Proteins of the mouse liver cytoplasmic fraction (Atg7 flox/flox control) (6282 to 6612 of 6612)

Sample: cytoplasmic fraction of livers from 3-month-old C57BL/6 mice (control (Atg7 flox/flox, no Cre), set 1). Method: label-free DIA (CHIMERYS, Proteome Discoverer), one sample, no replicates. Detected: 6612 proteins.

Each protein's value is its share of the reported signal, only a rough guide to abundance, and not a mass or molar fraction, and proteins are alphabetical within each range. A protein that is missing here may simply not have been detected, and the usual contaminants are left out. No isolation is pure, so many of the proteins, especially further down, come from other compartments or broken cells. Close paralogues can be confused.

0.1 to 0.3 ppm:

| gene | protein name |
| --- | --- |
| Actr3b | Actin-related protein 3B |
| Aff4 | AF4/FMR2 family member 4 |
| Afg2b | ATPase family gene 2 protein homolog B |
| Ahctf1 | Protein ELYS |
| Akt3 | RAC-gamma serine/threonine-protein kinase |
| Amn1 | Protein AMN1 homolog |
| Ankrd54 | Ankyrin repeat domain-containing protein 54 |
| Ap1s2 | AP-1 complex subunit sigma-2 |
| Arglu1 | Arginine and glutamate-rich protein 1 |
| Arhgap30 | Rho GTPase-activating protein 30 |
| Arhgef10 | Rho guanine nucleotide exchange factor 10 |
| Atg14 | Beclin 1-associated autophagy-related key regulator |
| Atg4c | Cysteine protease ATG4C |
| Atl1 | Atlastin-1 |
| Atp1a2 | Sodium/potassium-transporting ATPase subunit alpha-2 |
| Atrx | Transcriptional regulator ATRX |
| B3galnt2 | UDP-GalNAc:beta-1,3-N-acetylgalactosaminyltransferase 2 |
| Bach1 | Transcription regulator protein BACH1 |
| Bcl10 | B-cell lymphoma/leukemia 10 |
| Bicc1 | Protein bicaudal C homolog 1 |
| Birc2 | Baculoviral IAP repeat-containing protein 2 |
| Braf | Serine/threonine-protein kinase B-raf |
| Btbd9 | BTB/POZ domain-containing protein 9 |
| Caskin2 | Caskin-2 |
| Cblb | E3 ubiquitin-protein ligase CBL-B |
| Ccdc97 | Coiled-coil domain-containing protein 97 |
| Ccm2 | Cerebral cavernous malformations protein 2 homolog |
| Ccnl2 | Cyclin-L2 |
| Ccser2 | Serine-rich coiled-coil domain-containing protein 2 |
| Cdc42bpa | Serine/threonine-protein kinase MRCK alpha |
| Cdcp1 | CUB domain-containing protein 1 |
| Cers5 | Ceramide synthase 5 |
| Cetn3 | Centrin-3 |
| Chlsn | Cholesin |
| Chst14 | Carbohydrate sulfotransferase 14 |
| Cib1 | Calcium and integrin-binding protein 1 |
| Clcn5 | H(+)/Cl(-) exchange transporter 5 |
| Clec7a | C-type lectin domain family 7 member A |
| Cmc4 | Cx9C motif-containing protein 4 |
| Cmtm3 | CKLF-like MARVEL transmembrane domain-containing protein 3 |
| Cnst | Consortin |
| Coil | Coilin |
| Cpne8 | Copine-8 |
| Crtc3 | CREB-regulated transcription coactivator 3 |
| Ctdnep1 | CTD nuclear envelope phosphatase 1 |
| Cttnbp2nl | CTTNBP2 N-terminal-like protein |
| Cyba | Cytochrome b-245 light chain |
| Cyfip2 | Cytoplasmic FMR1-interacting protein 2 |
| Daam2 | Disheveled-associated activator of morphogenesis 2 |
| Dab2ip | Disabled homolog 2-interacting protein |
| Dbn1 | Drebrin |
| Dcun1d3 | DCN1-like protein 3 |
| Dennd5a | DENN domain-containing protein 5A |
| Dgke | Diacylglycerol kinase epsilon |
| Dixdc1 | Dixin |
| Dnajc15 | DnaJ homolog subfamily C member 15 |
| Dnttip2 | Deoxynucleotidyltransferase terminal-interacting protein 2 |
| Dop1a | Protein DOP1A |
| Dpcd | Protein DPCD |
| Dph1 | 2-(3-amino-3-carboxypropyl)histidine synthase subunit 1 |
| Dstyk | Dual serine/threonine and tyrosine protein kinase |
| Dync2i2 | Cytoplasmic dynein 2 intermediate chain 2 |
| Eif2s3y | Eukaryotic translation initiation factor 2 subunit 3, Y-linked |
| Elmo2 | Engulfment and cell motility protein 2 |
| Elovl3 | Very long chain fatty acid elongase 3 |
| Eno2 | Gamma-enolase |
| Epcam | Epithelial cell adhesion molecule |
| Ercc2 | General transcription and DNA repair factor IIH helicase subunit XPD |
| Ercc4 | DNA repair endonuclease XPF |
| Ercc5 | DNA excision repair protein ERCC-5 |
| Fam135a | Protein FAM135A |
| Fam234b | Protein FAM234B |
| Fam3a | Protein FAM3A |
| Fam50b | Protein FAM50B |
| Fibp | Acidic fibroblast growth factor intracellular-binding protein |
| Fmnl3 | Formin-like protein 3 |
| Fntb | Protein farnesyltransferase subunit beta |
| Fst | Follistatin |
| Fyn | Tyrosine-protein kinase Fyn |
| Galnt7 | N-acetylgalactosaminyltransferase 7 |
| Gm11437 | Uncharacterized protein C17orf78 homolog |
| Gmip | GEM-interacting protein |
| Gnl2 | Nucleolar GTP-binding protein 2 |
| Gnptab | N-acetylglucosamine-1-phosphotransferase subunits alpha/beta |
| Gnptg | N-acetylglucosamine-1-phosphotransferase subunit gamma |
| Gp1ba | Platelet glycoprotein Ib alpha chain |
| Gpnmb | Transmembrane glycoprotein NMB |
| Gramd4 | GRAM domain-containing protein 4 |
| Grk5 | G protein-coupled receptor kinase 5 |
| Gsap | Gamma-secretase-activating protein |
| Gtpbp6 | Putative GTP-binding protein 6 |
| H2ax | Histone H2AX |
| H2bc14 | Histone H2B type 1-M |
| Hbb-b2 | Hemoglobin subunit beta-2 |
| Hdac7 | Histone deacetylase 7 |
| Hnf1a | Hepatocyte nuclear factor 1-alpha |
| Homer3 | Homer protein homolog 3 |
| Ifi203 | Interferon-activable protein 203 |
| Ifi205a | Interferon-activable protein 205-A |
| Ift22 | Intraflagellar transport protein 22 homolog |
| Igf2bp3 | Insulin-like growth factor 2 mRNA-binding protein 3 |
| Ighmbp2 | DNA-binding protein SMUBP-2 |
| Igsf8 | Immunoglobulin superfamily member 8 |
| Il18bp | Interleukin-18-binding protein |
| Ints10 | Integrator complex subunit 10 |
| Ints5 | Integrator complex subunit 5 |
| Ints9 | Integrator complex subunit 9 |
| Irak1 | Interleukin-1 receptor-associated kinase 1 |
| Irak2 | Interleukin-1 receptor-associated kinase-like 2 |
| Irf5 | Interferon regulatory factor 5 |
| Irf9 | Interferon regulatory factor 9 |
| Itga2 | Integrin alpha-2 |
| Klhdc2 | Kelch domain-containing protein 2 |
| Lamb2 | Laminin subunit beta-2 |
| Lrrc8c | Volume-regulated anion channel subunit LRRC8C |
| Lyrm9 | LYR motif-containing protein 9 |
| Mapk8ip3 | C-Jun-amino-terminal kinase-interacting protein 3 |
| Mbd2 | Methyl-CpG-binding domain protein 2 |
| Med1 | Mediator of RNA polymerase II transcription subunit 1 |
| Megf9 | Multiple epidermal growth factor-like domains protein 9 |
| Mfsd5 | Molybdate-anion transporter |
| Micall1 | MICAL-like protein 1 |
| Mmp19 | Matrix metalloproteinase-19 |
| Mmp2 | 72 kDa type IV collagenase |
| Mpo | Myeloperoxidase |
| Mre11 | Double-strand break repair protein MRE11 |
| Myo5a | Unconventional myosin-Va |
| N4bp1 | NEDD4-binding protein 1 |
| Naa80 | N-alpha-acetyltransferase 80 |
| Nat8 | N-acetyltransferase 8 |
| Nbn | Nibrin |
| Ncapd2 | Condensin complex subunit 1 |
| Ncoa1 | Nuclear receptor coactivator 1 |
| Ncoa7 | Nuclear receptor coactivator 7 |
| Nek3 | Serine/threonine-protein kinase Nek3 |
| Ngdn | Neuroguidin |
| Ngrn | Neugrin |
| Nifk | MKI67 FHA domain-interacting nucleolar phosphoprotein |
| Ninl | Ninein-like protein |
| Nle1 | Notchless protein homolog 1 |
| Nlrp6 | NACHT, LRR and PYD domains-containing protein 6 |
| Nme7 | Nucleoside diphosphate kinase homolog 7 |
| Noa1 | Nitric oxide-associated protein 1 |
| Noc4l | Nucleolar complex protein 4 homolog |
| Nol3 | Nucleolar protein 3 |
| Nop14 | Nucleolar protein 14 |
| Nos3 | Nitric oxide synthase 3 |
| Npr1 | Atrial natriuretic peptide receptor 1 |
| Numbl | Numb-like protein |
| Nup88 | Nuclear pore complex protein Nup88 |
| Ocrl | Inositol polyphosphate 5-phosphatase OCRL |
| Olfml3 | Olfactomedin-like protein 3 |
| Orc4 | Origin recognition complex subunit 4 |
| Osbpl10 | Oxysterol-binding protein-related protein 10 |
| P3h3 | Prolyl 3-hydroxylase 3 |
| Pard6b | Partitioning defective 6 homolog beta |
| Pbk | Lymphokine-activated killer T-cell-originated protein kinase |
| Pcsk9 | Proprotein convertase subtilisin/kexin type 9 |
| Pdcd11 | Protein RRP5 homolog |
| Pdk3 | [Pyruvate dehydrogenase (acetyl-transferring)] kinase isozyme 3, mitochondrial |
| Pdzk1ip1 | PDZK1-interacting protein 1 |
| Pex2 | Peroxisome biogenesis factor 2 |
| Piezo1 | Piezo-type mechanosensitive ion channel component 1 |
| Pigh | Phosphatidylinositol N-acetylglucosaminyltransferase subunit H |
| Plekha3 | Pleckstrin homology domain-containing family A member 3 |
| Pogz | Pogo transposable element with ZNF domain |
| Polr3e | DNA-directed RNA polymerase III subunit RPC5 |
| Postn | Periostin |
| Ppp1r12b | Protein phosphatase 1 regulatory subunit 12B |
| Ppp1r1b | Protein phosphatase 1 regulatory subunit 1B |
| Ppp1r3c | Protein phosphatase 1 regulatory subunit 3C |
| Ppp4r3b | Serine/threonine-protein phosphatase 4 regulatory subunit 3B |
| Prnp | Major prion protein |
| Proser2 | Proline and serine-rich protein 2 |
| Ptpn18 | Tyrosine-protein phosphatase non-receptor type 18 |
| Pyhin1 | Pyrin and HIN domain-containing protein 1 |
| Rab34 | Ras-related protein Rab-34 |
| Rab3b | Ras-related protein Rab-3B |
| Rab6b | Ras-related protein Rab-6B |
| Rabl2 | Rab-like protein 2A |
| Rassf2 | Ras association domain-containing protein 2 |
| Rbl2 | Retinoblastoma-like protein 2 |
| Rfc5 | Replication factor C subunit 5 |
| Rnasel | 2-5A-dependent ribonuclease |
| Rnf10 | E3 ubiquitin-protein ligase RNF10 |
| Rnf115 | E3 ubiquitin-protein ligase RNF115 |
| Rnf2 | E3 ubiquitin-protein ligase RING2 |
| Rnf34 | E3 ubiquitin-protein ligase RNF34 |
| Rnps1 | RNA-binding protein with serine-rich domain 1 |
| Rrp1b | Ribosomal RNA processing protein 1 homolog B |
| Rrs1 | Ribosome biogenesis regulatory protein homolog |
| Rtkn | Rhotekin |
| Rusc2 | AP-4 complex accessory subunit RUSC2 |
| Saa1 | Serum amyloid A-1 protein |
| Sbf2 | Myotubularin-related protein 13 |
| Senp3 | Sentrin-specific protease 3 |
| Sh3bp5l | SH3 domain-binding protein 5-like |
| Sh3pxd2b | SH3 and PX domain-containing protein 2B |
| Sipa1l3 | Signal-induced proliferation-associated 1-like protein 3 |
| Slc12a6 | Solute carrier family 12 member 6 |
| Slc37a2 | Glucose-6-phosphate exchanger SLC37A2 |
| Slc38a2 | Sodium-coupled neutral amino acid symporter 2 |
| Slc50a1 | Sugar transporter SWEET1 |
| Slc9a7 | Sodium/hydrogen exchanger 7 |
| Smyd3 | Histone-lysine N-methyltransferase SMYD3 |
| Snapin | SNARE-associated protein Snapin |
| Snx29 | Sorting nexin-29 |
| Spint2 | Kunitz-type protease inhibitor 2 |
| Spon2 | Spondin-2 |
| Srebf1 | Sterol regulatory element-binding protein 1 |
| Srek1ip1 | Protein SREK1IP1 |
| Stag2 | Cohesin subunit SA-2 |
| Ston2 | Stonin-2 |
| Stx3 | Syntaxin-3 |
| Surf6 | Surfeit locus protein 6 |
| Syngr1 | Synaptogyrin-1 |
| Synj2 | Synaptojanin-2 |
| Sytl4 | Synaptotagmin-like protein 4 |
| Sytl5 | Synaptotagmin-like protein 5 |
| Taf8 | Transcription initiation factor TFIID subunit 8 |
| Tagln3 | Transgelin-3 |
| Tanc1 | Protein TANC1 |
| Tgfb1 | Transforming growth factor beta-1 proprotein |
| Tgfbr1 | TGF-beta receptor type-1 |
| Tia1 | Cytotoxic granule associated RNA binding protein TIA1 |
| Tjap1 | Tight junction-associated protein 1 |
| Tm2d3 | TM2 domain-containing protein 3 |
| Tmcc3 | Transmembrane and coiled-coil domain protein 3 |
| Tmco3 | Transmembrane and coiled-coil domain-containing protein 3 |
| Tmem131 | Transmembrane protein 131 |
| Tmem176a | Transmembrane protein 176A |
| Tnfaip8l3 | Tumor necrosis factor alpha-induced protein 8-like protein 3 |
| Tppp3 | Tubulin polymerization-promoting protein family member 3 |
| Tprn | Taperin |
| Trp53i11 | Tumor protein p53-inducible protein 11 |
| Tspo | Translocator protein |
| Ttc17 | Tetratricopeptide repeat protein 17 |
| Tubb2b | Tubulin beta-2B chain |
| Tubb3 | Tubulin beta-3 chain |
| Ubash3b | Ubiquitin-associated and SH3 domain-containing protein B |
| Ube2e2 | Ubiquitin-conjugating enzyme E2 E2 |
| Uchl1 | Ubiquitin carboxyl-terminal hydrolase isozyme L1 |
| Usp11 | Ubiquitin carboxyl-terminal hydrolase 11 |
| Usp32 | Ubiquitin carboxyl-terminal hydrolase 32 |
| Usp45 | Ubiquitin carboxyl-terminal hydrolase 45 |
| Wdr53 | WD repeat-containing protein 53 |
| Wdr83 | WD repeat domain-containing protein 83 |
| Wls | Protein wntless homolog |
| Wnk4 | Serine/threonine-protein kinase WNK4 |
| Wwc2 | Protein WWC2 |
| Xkr9 | XK-related protein 9 |
| Ythdc1 | YTH domain-containing protein 1 |
| Zap70 | Tyrosine-protein kinase ZAP-70 |
| Zc2hc1a | Zinc finger C2HC domain-containing protein 1A |
| Zdhhc13 | Palmitoyltransferase ZDHHC13 |
| Zfp36l2 | mRNA decay activator protein ZFP36L2 |

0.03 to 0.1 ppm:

| symbol | name |
| --- | --- |
| Abca8a | ABC-type organic anion transporter ABCA8A |
| Abhd17a | Alpha/beta hydrolase domain-containing protein 17A |
| Ank2 | Ankyrin-2 |
| Anks1b | Ankyrin repeat and sterile alpha motif domain-containing protein 1B |
| Ap1m2 | AP-1 complex subunit mu-2 |
| Ap3m2 | AP-3 complex subunit mu-2 |
| Atp11a | Phospholipid-transporting ATPase IH |
| Atp2a3 | Sarcoplasmic/endoplasmic reticulum calcium ATPase 3 |
| Btrc | F-box/WD repeat-containing protein 1A |
| Cd63 | CD63 antigen |
| Cdk16 | Cyclin-dependent kinase 16 |
| Cep97 | Centrosomal protein of 97 kDa |
| Chml | Rab proteins geranylgeranyltransferase component A 2 |
| Cpeb3 | Cytoplasmic polyadenylation element-binding protein 3 |
| Csnk1e | Casein kinase I isoform epsilon |
| Ctf1 | Cardiotrophin-1 |
| Cyp1a1 | Cytochrome P450 1A1 |
| Dpt | Dermatopontin |
| Dvl2 | Segment polarity protein dishevelled homolog DVL-2 |
| Ebna1bp2 | Probable rRNA-processing protein EBP2 |
| Ep300 | Histone acetyltransferase p300 |
| Fastkd1 | FAST kinase domain-containing protein 1, mitochondrial |
| Fyb2 | FYN-binding protein 2 |
| Gadl1 | Acidic amino acid decarboxylase GADL1 |
| Gstp2 | Glutathione S-transferase P 2 |
| Gtf2h2 | General transcription factor IIH subunit 2 |
| Hsd3b1 | 3 beta-hydroxysteroid dehydrogenase/Delta 5-->4-isomerase type 1 |
| Hsd3b4 | NADPH-dependent 3-keto-steroid reductase Hsd3b4 |
| Ints11 | Integrator complex subunit 11 |
| Khdrbs3 | KH domain-containing, RNA-binding, signal transduction-associated protein 3 |
| Kif7 | Kinesin-like protein KIF7 |
| Kit | Mast/stem cell growth factor receptor Kit |
| Lck | Proto-oncogene tyrosine-protein kinase LCK |
| Lrp6 | Low-density lipoprotein receptor-related protein 6 |
| Madd | MAP kinase-activating death domain protein |
| Mlf2 | Myeloid leukemia factor 2 |
| Mmrn1 | Multimerin-1 |
| Myl6b | Myosin light chain 6B |
| Myo10 | Unconventional myosin-X |
| Nab1 | NGFI-A-binding protein 1 |
| P03977 | Ig kappa chain V-III region 50S10.1 |
| Plxna1 | Plexin-A1 |
| Rab11fip2 | Rab11 family-interacting protein 2 |
| Rap2b | Ras-related protein Rap-2b |
| Rassf4 | Ras association domain-containing protein 4 |
| Rbms3 | RNA-binding motif, single-stranded-interacting protein 3 |
| Rnd3 | Rho-related GTP-binding protein RhoE |
| Rragb | Ras-related GTP-binding protein B |
| Scd2 | Stearoyl-CoA desaturase 2 |
| Scube1 | Signal peptide, CUB and EGF-like domain-containing protein 1 |
| Sdhaf1 | Succinate dehydrogenase assembly factor 1, mitochondrial |
| Slc12a5 | Solute carrier family 12 member 5 |
| Slc20a1 | Sodium-dependent phosphate transporter 1 |
| Slco1a5 | Solute carrier organic anion transporter family member 1A5 |
| Smad3 | Mothers against decapentaplegic homolog 3 |
| Smarce1 | SWI/SNF-related matrix-associated actin-dependent regulator of chromatin subfamily E member 1 |
| Spc25 | Kinetochore protein Spc25 |
| Stk25 | Serine/threonine-protein kinase 25 |
| Tbc1d25 | TBC1 domain family member 25 |
| Tepsin | AP-4 complex accessory subunit Tepsin |
| Tmc6 | Transmembrane channel-like protein 6 |
| Tnrc6c | Trinucleotide repeat-containing gene 6C protein |
| Trim24 | Transcription intermediary factor 1-alpha |
| Ttn | Titin |
| Ube2e1 | Ubiquitin-conjugating enzyme E2 E1 |
| Unc119 | Protein unc-119 homolog A |
| Virma | Protein virilizer homolog |
| Vsig10 | V-set and immunoglobulin domain-containing protein 10 |
| Wnk2 | Serine/threonine-protein kinase WNK2 |
| Ybx2 | Y-box-binding protein 2 |
| Zfp91 | E3 ubiquitin-protein ligase ZFP91 |
| Zmiz2 | Zinc finger MIZ domain-containing protein 2 |

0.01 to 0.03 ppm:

| gene | description |
| --- | --- |
| Gfap | Glial fibrillary acidic protein |
| Tfcp2 | Alpha-globin transcription factor CP2 |

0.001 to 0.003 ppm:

| gene name | name |
| --- | --- |
| Prkar1b | cAMP-dependent protein kinase type I-beta regulatory subunit |